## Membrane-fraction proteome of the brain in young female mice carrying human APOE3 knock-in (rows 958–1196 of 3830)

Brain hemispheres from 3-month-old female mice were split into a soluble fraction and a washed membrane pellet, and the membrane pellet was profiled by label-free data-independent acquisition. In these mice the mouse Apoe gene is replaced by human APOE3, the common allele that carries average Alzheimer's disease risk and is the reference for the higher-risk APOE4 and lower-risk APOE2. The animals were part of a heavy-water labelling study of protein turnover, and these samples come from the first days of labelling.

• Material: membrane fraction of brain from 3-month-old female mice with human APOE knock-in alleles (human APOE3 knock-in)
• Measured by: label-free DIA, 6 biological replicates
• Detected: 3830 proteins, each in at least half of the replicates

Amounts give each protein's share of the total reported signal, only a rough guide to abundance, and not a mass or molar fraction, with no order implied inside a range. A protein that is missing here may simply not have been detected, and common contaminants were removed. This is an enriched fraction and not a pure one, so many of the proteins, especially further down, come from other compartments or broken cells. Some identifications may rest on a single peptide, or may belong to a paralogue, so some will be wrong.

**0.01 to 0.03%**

| symbol | protein id | name | annotated in |
| --- | --- | --- | --- |
| Abcb8 | Q9CXJ4 | Mitochondrial potassium channel ATP-binding subunit | mitochondrion |
| Abhd16a | Q9Z1Q2 | Phosphatidylserine lipase ABHD16A | membrane |
| Ablim1 | Q8K4G5 | Actin-binding LIM protein 1 | cytoplasm and cytoskeleton |
| Ablim2 | Q8BL65 | Actin-binding LIM protein 2 | cytoplasm |
| Acadvl | P50544 | Very long-chain specific acyl-CoA dehydrogenase, mitochondrial | mitochondrion |
| Acot13 | Q9CQR4 | Acyl-coenzyme A thioesterase 13 | cytoplasm and cytosol |
| Acsl3 | Q9CZW4 | Fatty acid CoA ligase Acsl3 | mitochondrion and peroxisome |
| Actn2 | Q9JI91 | Alpha-actinin-2 | cytoplasm and myofibril |
| Agpat1 | O35083 | 1-acyl-sn-glycerol-3-phosphate acyltransferase alpha | endoplasmic reticulum |
| Ahsa1 | Q8BK64 | Activator of 90 kDa heat shock protein ATPase homolog 1 | cytoplasm and cytosol |
| Ak4 | Q9WUR9 | Adenylate kinase 4, mitochondrial | mitochondrion |
| Akap5 | D3YVF0 | A-kinase anchor protein 5 | postsynaptic recycling endosome membrane and cell projection |
| Aldh3a2 | P47740 | Aldehyde dehydrogenase family 3 member A2 | membrane and microsome membrane |
| Alyref | O08583 | THO complex subunit 4 | nucleus and cytoplasm |
| Ank1 | Q02357 | Ankyrin-1 | cytoplasm and cytoskeleton |
| Apool | Q78IK4 | MICOS complex subunit Mic27 | mitochondrion |
| Arhgap1 | Q5FWK3 | Rho GTPase-activating protein 1 | cytoplasm |
| Arhgef7 | Q9ES28 | Rho guanine nucleotide exchange factor 7 | cell junction and focal adhesion |
| Armc10 | Q9D0L7 | Armadillo repeat-containing protein 10 | endoplasmic reticulum and mitochondrion |
| Arpc5 | Q9CPW4 | Actin-related protein 2/3 complex subunit 5 | cytoplasm and cytoskeleton |
| Asap1 | Q9QWY8 | Arf-GAP with SH3 domain, ANK repeat and PH domain-containing protein 1 | cytoplasm and membrane |
| Asrgl1 | Q8C0M9 | Isoaspartyl peptidase/L-asparaginase | cytoplasm |
| Atad1 | Q9D5T0 | Outer mitochondrial transmembrane helix translocase | mitochondrion and peroxisome |
| Bcat1 | P24288 | Branched-chain-amino-acid aminotransferase, cytosolic | cytoplasm |
| Bcr | Q6PAJ1 | Breakpoint cluster region protein | postsynaptic density and cell projection |
| Btbd17 | Q9DB72 | BTB/POZ domain-containing protein 17 | secreted |
| C1qb | P14106 | Complement C1q subcomponent subunit B | secreted and cell surface |
| C2cd2l | Q80X80 | Phospholipid transfer protein C2CD2L | endoplasmic reticulum and cell membrane |
| Ca14 | Q9WVT6 | Carbonic anhydrase 14 | membrane |
| Cab39 | Q06138 | Calcium-binding protein 39 | cytoplasm |
| Cacna2d2 | Q6PHS9 | Voltage-dependent calcium channel subunit alpha-2/delta-2 | membrane |
| Caprin1 | Q60865 | Caprin-1 | cytoplasm and cytoplasmic ribonucleoprotein granule |
| Cask | O70589 | Peripheral plasma membrane protein CASK | nucleus and cytoplasm |
| Cbr1 | P48758 | Carbonyl reductase [NADPH] 1 | cytoplasm |
| Ccdc177 | Q3UHB8 | Coiled-coil domain-containing protein 177 |  |
| Cct7 | P80313 | T-complex protein 1 subunit eta | cytoplasm |
| Cdk1 | P11440 | Cyclin-dependent kinase 1 | nucleus and cytoplasm |
| Cdk5 | P49615 | Cyclin-dependent kinase 5 | nucleus and cytoplasm |
| Clasp2 | Q8BRT1 | CLIP-associating protein 2 | cytoplasm and cytoskeleton |
| Clu | Q06890 | Clusterin | secreted and nucleus |
| Coro1b | Q9WUM3 | Coronin-1B | cytoplasm and cytoskeleton |
| Cox6a1 | P43024 | Cytochrome c oxidase subunit 6A1, mitochondrial | mitochondrion |
| Cox7c | P17665 | Cytochrome c oxidase subunit 7C, mitochondrial | mitochondrion |
| Cpne5 | Q8JZW4 | Copine-5 | perikaryon and cell projection |
| Crym | O54983 | Ketimine reductase mu-crystallin | cytoplasm |
| Cspg5 | Q71M36 | Chondroitin sulfate proteoglycan 5 | cell membrane and synaptic cell membrane |
| Ctsd | P18242 | Cathepsin D | lysosome and melanosome |
| Cyb5a | P56395 | Cytochrome b5 | endoplasmic reticulum and microsome membrane |
| Cyfip1 | Q7TMB8 | Cytoplasmic FMR1-interacting protein 1 | cytoplasm and perinuclear region |
| Dbi | P31786 | Acyl-CoA-binding protein | endoplasmic reticulum and Golgi |
| Ddt | O35215 | D-dopachrome decarboxylase | cytoplasm |
| Dgkb | Q6NS52 | Diacylglycerol kinase beta | postsynaptic cell membrane and cell membrane |
| Dhrs1 | Q99L04 | Dehydrogenase/reductase SDR family member 1 | endoplasmic reticulum |
| Diras2 | Q5PR73 | GTP-binding protein Di-Ras2 | cell membrane |
| Dlg3 | P70175 | Disks large homolog 3 |  |
| Dlgap1 | Q9D415 | Disks large-associated protein 1 | cell membrane and postsynaptic density |
| Dlgap3 | Q6PFD5 | Disks large-associated protein 3 | cell membrane and postsynaptic density |
| Dnaja3 | Q99M87 | DnaJ homolog subfamily A member 3, mitochondrial | mitochondrion and cytoplasm |
| Dnajc11 | Q5U458 | DnaJ homolog subfamily C member 11 | mitochondrion |
| Dpysl5 | Q9EQF6 | Dihydropyrimidinase-related protein 5 | cytoplasm |
| Dync1i1 | O88485 | Cytoplasmic dynein 1 intermediate chain 1 | cytoplasm and chromosome |
| Dync1li1 | Q8R1Q8 | Cytoplasmic dynein 1 light intermediate chain 1 | cytoplasm and chromosome |
| Efhd2 | Q9D8Y0 | EF-hand domain-containing protein D2 | membrane raft |
| Efr3b | Q6ZQ18 | Protein EFR3 homolog B | cell membrane and cytoplasm |
| Eif3j2 | Q66JS6 | Eukaryotic translation initiation factor 3 subunit J-B | cytoplasm |
| Eif4a3 | Q91VC3 | Eukaryotic initiation factor 4A-III | nucleus and cytoplasm |
| Elmo1 | Q8BPU7 | Engulfment and cell motility protein 1 | cytoplasm and cell membrane |
| Ewsr1 | Q61545 | RNA-binding protein EWS | nucleus and cytoplasm |
| Faf2 | Q3TDN2 | FAS-associated factor 2 | cytoplasm and lipid droplet |
| Farp1 | F8VPU2 | FERM, ARHGEF and pleckstrin domain-containing protein 1 | cell membrane and synapse |
| Fasn | P19096 | Fatty acid synthase | cytoplasm and melanosome |
| Fbxo41 | Q6NS60 | F-box only protein 41 |  |
| Fkbp4 | P30416 | Peptidyl-prolyl cis-trans isomerase FKBP4 | cytoplasm and cytosol |
| Fth1 | P09528 | Ferritin heavy chain | cytoplasm and cytoplasmic vesicle |
| Fubp1 | Q91WJ8 | Far upstream element-binding protein 1 | nucleus |
| Fxr1 | Q61584 | RNA-binding protein FXR1 | cytoplasm and cytoplasmic ribonucleoprotein granule |
| Gabbr1 | Q9WV18 | Gamma-aminobutyric acid type B receptor subunit 1 | cell membrane and postsynaptic cell membrane |
| Gabbr2 | Q80T41 | Gamma-aminobutyric acid type B receptor subunit 2 | cell membrane and postsynaptic cell membrane |
| Gabra1 | P62812 | Gamma-aminobutyric acid receptor subunit alpha-1 | postsynaptic cell membrane and cell membrane |
| Gabrb1 | P50571 | Gamma-aminobutyric acid receptor subunit beta-1 | postsynaptic cell membrane and cell membrane |
| Gad1 | P48318 | Glutamate decarboxylase 1 |  |
| Ganab | Q8BHN3 | Neutral alpha-glucosidase AB | endoplasmic reticulum and Golgi |
| Ggt7 | Q99JP7 | Glutathione hydrolase 7 | membrane |
| Gpd1 | P13707 | Glycerol-3-phosphate dehydrogenase [NAD(+)], cytoplasmic | cytoplasm |
| Gpd1l | Q3ULJ0 | Glycerol-3-phosphate dehydrogenase 1-like protein | cytoplasm |
| Gria3 | Q9Z2W9 | Glutamate receptor 3 | cell membrane and postsynaptic cell membrane |
| Grin2b | Q01097 | Glutamate receptor ionotropic, NMDA 2B | cell membrane and postsynaptic cell membrane |
| Grm2 | Q14BI2 | Metabotropic glutamate receptor 2 | cell membrane and synapse |
| Gsk3b | Q9WV60 | Glycogen synthase kinase-3 beta | cytoplasm and nucleus |
| Gsn | P13020 | Gelsolin | cytoplasm and cytoskeleton |
| Guk1 | Q64520 | Guanylate kinase | photoreceptor inner segment and cytoplasm |
| Hacd3 | Q8K2C9 | Very-long-chain (3R)-3-hydroxyacyl-CoA dehydratase 3 | endoplasmic reticulum |
| Hadh | Q61425 | Hydroxyacyl-coenzyme A dehydrogenase, mitochondrial | mitochondrion and nucleus |
| Hapln2 | Q9ESM3 | Hyaluronan and proteoglycan link protein 2 | secreted and extracellular space |
| Hint2 | Q9D0S9 | Adenosine 5'-monophosphoramidase HINT2 | mitochondrion |
| Hnrnph1 | O35737 | Heterogeneous nuclear ribonucleoprotein H | nucleus and nucleoplasm |
| Homer3 | Q99JP6 | Homer protein homolog 3 | cytoplasm and postsynaptic density |
| Hsd17b11 | Q9EQ06 | Estradiol 17-beta-dehydrogenase 11 | endoplasmic reticulum and lipid droplet |
| Hsd17b4 | P51660 | Peroxisomal multifunctional enzyme type 2 | peroxisome |
| Hspa1b | P17879 | Heat shock 70 kDa protein 1B | cytoplasm and cytoskeleton |
| Hspg2 | Q05793 | Basement membrane-specific heparan sulfate proteoglycan core protein | secreted and extracellular space |
| Hsph1 | Q61699 | Heat shock protein 105 kDa | cytoplasm and nucleus |
| Ift74 | Q8BKE9 | Intraflagellar transport protein 74 homolog | cell projection and cilium |
| Igsf21 | Q7TNR6 | Immunoglobulin superfamily member 21 | postsynaptic cell membrane |
| Ilf2 | Q9CXY6 | Interleukin enhancer-binding factor 2 | nucleus and nucleolus |
| Impa1 | O55023 | Inositol monophosphatase 1 | cytoplasm |
| Inpp5a | Q7TNC9 | Inositol polyphosphate-5-phosphatase A | cell membrane and cell projection |
| Itgb1 | P09055 | Integrin beta-1 | cell membrane and cell projection |
| Itpka | Q8R071 | Inositol-trisphosphate 3-kinase A | cytoplasm and cytoskeleton |
| Itsn2 | Q9Z0R6 | Intersectin-2 | cytoplasm |
| Ivd | Q9JHI5 | Isovaleryl-CoA dehydrogenase, mitochondrial | mitochondrion |
| Khdrbs3 | Q9R226 | KH domain-containing, RNA-binding, signal transduction-associated protein 3 | nucleus |
| Kif5c | P28738 | Kinesin heavy chain isoform 5C | cytoplasm and cytoskeleton |
| Lap3 | Q9CPY7 | Cytosol aminopeptidase | cytoplasm |
| Lrp1 | Q91ZX7 | Prolow-density lipoprotein receptor-related protein 1 | cell membrane and membrane |
| Lrrc57 | Q9D1G5 | Leucine-rich repeat-containing protein 57 | membrane |
| Lrrc7 | Q80TE7 | Leucine-rich repeat-containing protein 7 | cytoplasm and postsynaptic density |
| Lxn | P70202 | Latexin | cytoplasm |
| Mccc1 | Q99MR8 | Methylcrotonoyl-CoA carboxylase subunit alpha, mitochondrial | mitochondrion |
| Mfn2 | Q80U63 | Mitofusin-2 | mitochondrion |
| Mgll | O35678 | Monoglyceride lipase | cytoplasm and cytosol |
| Micos13 | Q8R404 | MICOS complex subunit MIC13 | mitochondrion |
| Mlec | Q6ZQI3 | Malectin | endoplasmic reticulum |
| Mlf2 | Q99KX1 | Myeloid leukemia factor 2 | cytoplasm and nucleus |
| mt-Nd2 | P03893 | NADH-ubiquinone oxidoreductase chain 2 | mitochondrion |
| Mtfp1 | Q9CRB8 | Mitochondrial fission process protein 1 | mitochondrion |
| Mtx2 | O88441 | Metaxin-2 | mitochondrion |
| Mvb12b | Q6KAU4 | Multivesicular body subunit 12B | endosome and late endosome membrane |
| Mvp | Q9EQK5 | Major vault protein | cytoplasm and nucleus |
| Myo1d | Q5SYD0 | Unconventional myosin-Id | cytoplasm and perikaryon |
| Nap1l1 | P28656 | Nucleosome assembly protein 1-like 1 | nucleus and cytoplasm |
| Ndufa3 | Q9CQ91 | NADH dehydrogenase [ubiquinone] 1 alpha subcomplex subunit 3 | mitochondrion |
| Nebl | Q9DC07 | LIM zinc-binding domain-containing Nebulette | cytoplasm |
| Npepps | Q11011 | Puromycin-sensitive aminopeptidase | cytoplasm and cytosol |
| Nrn1 | Q8CFV4 | Neuritin | cell membrane and synapse |
| Nrxn3 | Q6P9K9 | Neurexin-3 | presynaptic cell membrane |
| Nt5dc3 | Q3UHB1 | 5'-nucleotidase domain-containing protein 3 |  |
| Oat | P29758 | Ornithine aminotransferase, mitochondrial | mitochondrion |
| Ociad1 | Q9CRD0 | OCIA domain-containing protein 1 | endosome |
| Olfm1 | O88998 | Noelin | secreted and synapse |
| P4hb | P09103 | Protein disulfide-isomerase | endoplasmic reticulum and melanosome |
| Padi2 | Q08642 | Protein-arginine deiminase type-2 | cytoplasm |
| Pals2 | Q9JLB0 | Protein PALS2 | membrane |
| Pcca | Q91ZA3 | Propionyl-CoA carboxylase alpha chain, mitochondrial | mitochondrion |
| Pccb | Q99MN9 | Propionyl-CoA carboxylase beta chain, mitochondrial | mitochondrion |
| Pcmt1 | P23506 | Protein-L-isoaspartate(D-aspartate) O-methyltransferase | cytoplasm and cytosol |
| Pcyox1l | Q8C7K6 | Prenylcysteine oxidase 1-like | secreted |
| Pde2a | Q922S4 | cGMP-dependent 3',5'-cyclic phosphodiesterase | cytoplasm and mitochondrion |
| Pdk2 | Q9JK42 | [Pyruvate dehydrogenase (acetyl-transferring)] kinase isozyme 2, mitochondrial | mitochondrion |
| Pdxp | P60487 | Chronophin | cytoplasm and cytosol |
| Pex5l | Q8C437 | PEX5-related protein | cytoplasm and membrane |
| Phactr1 | Q2M3X8 | Phosphatase and actin regulator 1 | cytoplasm and synapse |
| Phyhip | Q8K0S0 | Phytanoyl-CoA hydroxylase-interacting protein |  |
| Pip5k1c | O70161 | Phosphatidylinositol 4-phosphate 5-kinase type-1 gamma | cell membrane and endomembrane system |
| Pld3 | O35405 | 5'-3' exonuclease PLD3 | endoplasmic reticulum and lysosome |
| Plxna4 | Q80UG2 | Plexin-A4 | cell membrane |
| Ppfia3 | P60469 | Liprin-alpha-3 | cytoplasm and cytoplasmic vesicle |
| Ppid | Q9CR16 | Peptidyl-prolyl cis-trans isomerase D | cytoplasm and nucleus |
| Ppm1h | Q3UYC0 | Protein phosphatase 1H | nucleus and cytoplasm |
| Ppp2ca | P63330 | Serine/threonine-protein phosphatase 2A catalytic subunit alpha isoform | cytoplasm and nucleus |
| Ppp2r2a | Q6P1F6 | Serine/threonine-protein phosphatase 2A 55 kDa regulatory subunit B alpha isoform |  |
| Prnp | P04925 | Major prion protein | cell membrane and Golgi |
| Psat1 | Q99K85 | Phosphoserine aminotransferase |  |
| Psma7 | Q9Z2U0 | Proteasome subunit alpha type-7 | cytoplasm and nucleus |
| Psmb2 | Q9R1P3 | Proteasome subunit beta type-2 | cytoplasm and nucleus |
| Psmd14 | O35593 | 26S proteasome non-ATPase regulatory subunit 14 |  |
| Pspc1 | Q8R326 | Paraspeckle component 1 | nucleus and nucleolus |
| Ptpra | P18052 | Receptor-type tyrosine-protein phosphatase alpha | cell membrane and cell junction |
| Ptprs | B0V2N1 | Receptor-type tyrosine-protein phosphatase S | cell membrane and cell projection |
| Purb | O35295 | Transcriptional regulator protein Pur-beta | nucleus |
| Pycr2 | Q922Q4 | Pyrroline-5-carboxylate reductase 2 | cytoplasm and mitochondrion |
| Rab23 | P35288 | Ras-related protein Rab-23 | cell membrane and cytoplasm |
| Rab5c | P35278 | Ras-related protein Rab-5C | cell membrane and early endosome membrane |
| Rab8b | P61028 | Ras-related protein Rab-8B | cell membrane and cytoplasmic vesicle |
| Ran | P62827 | GTP-binding nuclear protein Ran | nucleus and cytoplasm |
| Rap1gds1 | E9Q912 | Rap1 GTPase-GDP dissociation stimulator 1 | cytoplasm and cytosol |
| Rbm14 | Q8C2Q3 | RNA-binding protein 14 | nucleus and nucleolus |
| Reep2 | Q8VCD6 | Receptor expression-enhancing protein 2 | membrane |
| Rgs7bp | Q8BQP9 | Regulator of G-protein signaling 7-binding protein | nucleus and cytoplasm |
| Rhoq | Q8R527 | Rho-related GTP-binding protein RhoQ | cytoplasm and cell membrane |
| Rims1 | Q99NE5 | Regulating synaptic membrane exocytosis protein 1 | cell membrane and synapse |
| Rmdn3 | Q3UJU9 | Regulator of microtubule dynamics protein 3 | mitochondrion and cytoplasm |
| Rnaseh2a | Q9CWY8 | Ribonuclease H2 subunit A | nucleus |
| Robo2 | Q7TPD3 | Roundabout homolog 2 | membrane |
| Rpl19 | P84099 | Large ribosomal subunit protein eL19 | cytoplasm |
| Rpl32 | P62911 | Large ribosomal subunit protein eL32 | cytoplasm |
| Rps19 | Q9CZX8 | Small ribosomal subunit protein eS19 | cytoplasm and nucleus |
| Rps20 | P60867 | Small ribosomal subunit protein uS10 | cytoplasm |
| Rps24 | P62849 | Small ribosomal subunit protein eS24 | cytoplasm and nucleus |
| Rps4x | P62702 | Small ribosomal subunit protein eS4 | cytoplasm and nucleus |
| Rras2 | P62071 | Ras-related protein R-Ras2 | cell membrane and Golgi |
| S100a13 | P97352 | Protein S100-A13 | cytoplasm and secreted |
| S1pr1 | O08530 | Sphingosine 1-phosphate receptor 1 | cell membrane and endosome |
| Sars1 | P26638 | Serine--tRNA ligase, cytoplasmic | cytoplasm and nucleus |
| Scn2b | Q56A07 | Sodium channel regulatory subunit beta-2 | cell membrane and cell projection |
| Sdr39u1 | Q5M8N4 | Epimerase family protein SDR39U1 |  |
| Sh3bgrl2 | Q8BG73 | SH3 domain-binding glutamic acid-rich-like protein 2 | nucleus |
| Sh3glb1 | Q9JK48 | Endophilin-B1 | cytoplasm and Golgi |
| Shank2 | Q80Z38 | SH3 and multiple ankyrin repeat domains protein 2 | apical cell membrane and cytoplasm |
| Sipa1l1 | Q8C0T5 | Signal-induced proliferation-associated 1-like protein 1 | cytoplasm and cytoskeleton |
| Slc25a23 | Q6GQS1 | Mitochondrial adenyl nucleotide antiporter SLC25A23 | mitochondrion |
| Slc25a51 | Q5HZI9 | Mitochondrial nicotinamide adenine dinucleotide transporter SLC25A51 | mitochondrion |
| Slc27a4 | Q91VE0 | Long-chain fatty acid transport protein 4 | endoplasmic reticulum |
| Slc32a1 | O35633 | Vesicular inhibitory amino acid transporter | cytoplasmic vesicle membrane and presynapse |
| Slc7a5 | Q9Z127 | Large neutral amino acids transporter small subunit 1 | apical cell membrane and cell membrane |
| Snrnp70 | Q62376 | U1 small nuclear ribonucleoprotein 70 kDa | nucleus and nucleoplasm |
| Snrpb | P27048 | Small nuclear ribonucleoprotein-associated protein B | cytoplasm and cytosol |
| Snrpd2 | P62317 | Small nuclear ribonucleoprotein Sm D2 | cytoplasm and cytosol |
| Snx1 | Q9WV80 | Sorting nexin-1 | endosome membrane and Golgi |
| Snx3 | O70492 | Sorting nexin-3 | early endosome and cytoplasmic vesicle |
| Sorbs2 | Q3UTJ2 | Sorbin and SH3 domain-containing protein 2 | cytoplasm and perinuclear region |
| Sptb | P15508 | Spectrin beta chain, erythrocytic | cytoplasm and cytoskeleton |
| Srgap3 | Q812A2 | SLIT-ROBO Rho GTPase-activating protein 3 |  |
| Stoml2 | Q99JB2 | Stomatin-like protein 2, mitochondrial | cell membrane and mitochondrion |
| Stxbp5 | Q8K400 | Syntaxin-binding protein 5 | cytoplasm and cell membrane |
| Stxbp5l | Q5DQR4 | Syntaxin-binding protein 5-like | cytoplasm and cell membrane |
| Syne1 | Q6ZWR6 | Nesprin-1 | nucleus and cytoplasm |
| Synj2bp | Q9D6K5 | Synaptojanin-2-binding protein | mitochondrion and cytoplasm |
| Them4 | Q3UUI3 | Acyl-coenzyme A thioesterase THEM4 | cell membrane and cell projection |
| Tmed9 | Q99KF1 | Transmembrane emp24 domain-containing protein 9 | endoplasmic reticulum and Golgi |
| Tmem126a | Q9D8Y1 | Transmembrane protein 126A | mitochondrion |
| Tmem14c | Q9CQN6 | Transmembrane protein 14C | mitochondrion |
| Tmem35a | Q9D328 | Novel acetylcholine receptor chaperone | peroxisome and cytoplasmic vesicle |
| Tmx2 | Q9D710 | Thioredoxin-related transmembrane protein 2 | endoplasmic reticulum and mitochondrion |
| Tollip | Q9QZ06 | Toll-interacting protein | cytoplasm and endosome |
| Tom1l2 | Q5SRX1 | TOM1-like protein 2 |  |
| Tra2b | P62996 | Transformer-2 protein homolog beta | nucleus |
| Trim3 | Q9R1R2 | Tripartite motif-containing protein 3 | cytoplasm and early endosome |
| Trim9 | Q8C7M3 | E3 ubiquitin-protein ligase TRIM9 | cytoplasm and cell projection |
| Tst | P52196 | Thiosulfate sulfurtransferase | mitochondrion |
| Ttc7b | E9Q6P5 | Tetratricopeptide repeat protein 7B | cytoplasm and cytosol |
| Tubb1 | A2AQ07 | Tubulin beta-1 chain | cytoplasm and cytoskeleton |
| Twf1 | Q91YR1 | Twinfilin-1 | cytoplasm and cytoskeleton |
| Unc13a | Q4KUS2 | Protein unc-13 homolog A | cytoplasm and cell membrane |
| Uqcrh | P99028 | Cytochrome b-c1 complex subunit 6, mitochondrial | mitochondrion |
| Usp46 | P62069 | Ubiquitin carboxyl-terminal hydrolase 46 | cytoplasm |
| Vps18 | Q8R307 | Vacuolar protein sorting-associated protein 18 homolog | late endosome membrane and lysosome |
| Wdr37 | Q8CBE3 | WD repeat-containing protein 37 | cytoplasm and nucleus |
| Wdr7 | Q920I9 | WD repeat-containing protein 7 |  |